Rattus norvegicus Slc12a7 – Solute carrier family 12 member 7

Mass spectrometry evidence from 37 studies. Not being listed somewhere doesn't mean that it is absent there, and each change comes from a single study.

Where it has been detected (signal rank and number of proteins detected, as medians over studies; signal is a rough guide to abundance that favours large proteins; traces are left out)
  atrial cardiomyocytes: #680 of 4400 (1 study)
  left ventricle: #890 of 5400 (1 study)
  heart ventricle: #770 of 2100 (1 study)
  right ventricle: #1300 of 5300 (1 study)
  heart left ventricle: #1000 of 3300 (4 studies, 420 to 1500)
  cardiomyocytes: #1100 of 3500 (4 studies, 720 to 1700)
  bone marrow mesenchymal stromal cells: #1700 of 7300 (1 study)
  left atrium: #1600 of 5600 (1 study)
  heart: #1000 of 2100 (9 studies, middle half 1000 to 1300)
  right atrium: #1700 of 5700 (1 study)
  cardiomyocyte-neuron co-culture: #1200 of 2500 (1 study)
  thymus: #1800 of 3800 (1 study)
  heart primordium: #2600 of 7200 (1 study)
  glomerulus: #2600 of 6200 (1 study)
  INS-1E cells: #3300 of 10000 (1 study)
  kidney tubules: #2600 of 5900 (1 study)
  primitive heart tube: #3000 of 7100 (1 study)
  INS-1 cells: #2600 of 5000 (1 study)
  kidney: #3200 of 7300 (3 studies, 2600 to 3500)
  neurointermediate lobe of pituitary: #3400 of 7400 (2 studies, 2600 to 4300)
  NR8383 cells: #3700 of 6000 (1 study)

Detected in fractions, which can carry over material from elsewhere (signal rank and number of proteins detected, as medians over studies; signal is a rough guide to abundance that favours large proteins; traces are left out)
  L6 myoblasts, membranes: #400 of 6200 (1 study)
  right ventricle, mitochondria: #480 of 2500 (1 study)
  INS-1E cells, membranes: #2100 of 9300 (1 study)
  INS-1E cells, nucleus: #2400 of 9300 (1 study)

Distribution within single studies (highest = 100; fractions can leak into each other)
  left ventricle 100, right ventricle 61, left atrium 33, right atrium 31
  fractions of INS-1E cells: membranes 100, nucleus 84, whole 52, cytoplasm 9

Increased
  1 day of differentiation vs undifferentiated myoblasts — membrane-enriched fraction of rat L6 myoblast cell line differentiated into myotubes — 1.4-fold (n=3)
  7-day myotubes vs undifferentiated myoblasts — membrane-enriched fraction of rat L6 myoblast cell line differentiated into myotubes — 1.4-fold (n=3)

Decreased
  Tbx18 transduction vs GFP transduction — neonatal rat ventricular myocytes in culture — 1.6-fold (n=5)
  Fbxw7 siRNA knockdown vs non-targeting control siRNA — rat primary oligodendrocyte precursor cells differentiated into oligodendrocytes in culture for 72 h after siRNA electroporation — 1.4-fold (n=5)

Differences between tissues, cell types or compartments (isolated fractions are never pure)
  cardiac fibroblasts vs cardiomyocytes — Rattus norvegicus — 3.5-fold lower (n=3)
  cytoplasm vs total lysate — Rattus norvegicus INS-1E cells — 8.9-fold lower (n=3)
  membrane fraction vs total lysate — Rattus norvegicus INS-1E cells — 1.5-fold higher (n=3)
  nucleus vs total lysate — Rattus norvegicus INS-1E cells — 1.5-fold higher (n=3)
  left atrium vs left ventricle — heart tissue of rats — 2.8-fold lower (n=3)
  right atrium vs right ventricle — heart tissue of rats — 1.8-fold lower (n=3)

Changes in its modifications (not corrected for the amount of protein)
  T973 phosphorylation (Q5RK27): myocardial hypertrophy and fibrosis model vs control — rat cardiac cells in an in vitro model of myocardial hypertrophy and fibrosis — 1.9-fold lower (n=3)